**Mus musculus Kat14, Cysteine-rich protein 2-binding protein**

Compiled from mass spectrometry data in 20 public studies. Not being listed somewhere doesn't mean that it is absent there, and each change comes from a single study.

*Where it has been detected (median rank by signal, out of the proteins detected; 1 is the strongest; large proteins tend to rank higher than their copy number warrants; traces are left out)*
pluripotent stem cells [rank 1900 of 7000 (1 study)]
NIH-3T3 cells [rank 3100 of 5700 (1 study)]
full-grown oocytes [rank 2900 of 4200 (1 study)]
Th17 cells [rank 3500 of 6000 (1 study)]
anterior presomitic mesoderm [rank 4000 of 7500 (1 study)]
somites [rank 4000 of 7500 (1 study)]
posterior presomitic mesoderm [rank 4200 of 7400 (1 study)]
embryonic fibroblasts [rank 4800 of 7700 (1 study)]
IMG microglial cells [rank 5000 of 8300 (1 study)]
embryonic stem cells [rank 4600 of 6800 (3 studies, 3600 to 5200)]
testis [rank 5400 of 8600 (1 study)]
hepatoma cells [rank 5700 of 8600 (1 study)]

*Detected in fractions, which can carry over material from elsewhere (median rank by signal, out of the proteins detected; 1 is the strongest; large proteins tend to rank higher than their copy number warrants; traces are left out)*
pluripotent stem cells, chromatin [rank 1000 of 5600 (1 study)]

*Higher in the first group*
anti-CD40 + IL-4 (40 h) vs naive — B cells purified from lymph nodes of adult C57BL/6 mice — 4.9x (n=3)
anti-IgM + anti-CD40 (40 h) vs naive — B cells purified from lymph nodes of adult C57BL/6 mice — 2.2x (n=3)
anti-IgM + anti-CD40 + IL-4 (40 h) vs naive — B cells purified from lymph nodes of adult C57BL/6 mice — 4.9x (n=3)
anti-IgM + IL-4 (40 h) vs naive — B cells purified from lymph nodes of adult C57BL/6 mice — 6.5x (n=3)
72 h vs 0 h — mouse embryonic stem cell-derived gastruloids — 2.1x (n=3)
96 h vs 0 h — mouse embryonic stem cell-derived gastruloids — 1.7x (n=3)
120 h vs 0 h — mouse embryonic stem cell-derived gastruloids — 2.1x (n=3)

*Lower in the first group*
Myc knockout vs control — splenic follicular B cells from mice, sorted and activated in culture with anti-IgM and IL-4 for 24 h — 2.5x (n=3)
Compound 27 Elovl1 inhibitor (7 days) vs vehicle — membrane fraction of bone marrow cells from INR leukemic mice co-cultured with bone marrow endothelial cells — 3.7x (n=3)
zygotene vs leptotene spermatocytes — sorted male germ cells from mouse testis — 2x (n=3)

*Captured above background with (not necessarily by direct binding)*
anti-PER2 immunoprecipitation vs IgG control, wild-type extract — immunoprecipitates from liver nuclear extracts of mice — quantified only in PER2 IP wild-type (n=2)
anti-PER2 immunoprecipitation from wild-type vs Per1/2 knockout extract — immunoprecipitates from liver nuclear extracts of mice — 6.2x (n=2)
BIN1 isoform 1-TurboID vs cytosolic TurboID proximity labeling — streptavidin pull-downs of TurboID-biotinylated proteins from mouse N2a neuroblastoma cells stably expressing TurboID, labelled with 50 µM biotin for 30 min — 9.2x (n=3)
POLE3-TurboID pull-down vs control — streptavidin pull-downs of biotinylated proteins from S-phase synchronized mouse NIH3T3 cells — quantified only in POLE3 (n=2)
POLE4-TurboID pull-down vs control — streptavidin pull-downs of biotinylated proteins from S-phase synchronized mouse NIH3T3 cells — quantified only in POLE4 (n=2)

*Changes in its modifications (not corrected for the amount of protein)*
S284 phosphorylation (Q8CID0): ruxolitinib and EPO vs EPO alone, wild-type JAK2 — mouse Ba/F3 pro-B cells expressing JAK2 — 1.6x lower (n=4)